== RIDA 2-iminobutanoate/2-iminopropanoate deaminase in Macaca mulatta ==

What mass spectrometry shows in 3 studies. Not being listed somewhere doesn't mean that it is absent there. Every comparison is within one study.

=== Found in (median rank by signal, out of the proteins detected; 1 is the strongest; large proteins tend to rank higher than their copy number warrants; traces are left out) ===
primary visual cortex | rank 380 of 1200 (1 study)
dorsolateral prefrontal cortex | rank 430 of 1100 (1 study)
entorhinal cortex | rank 500 of 1300 (1 study)
seminal plasma | rank 1100 of 1600 (1 study)

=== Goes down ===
water-insoluble vs water-soluble fraction, old — lens nucleus of female rhesus macaques — 5.7x (n=4)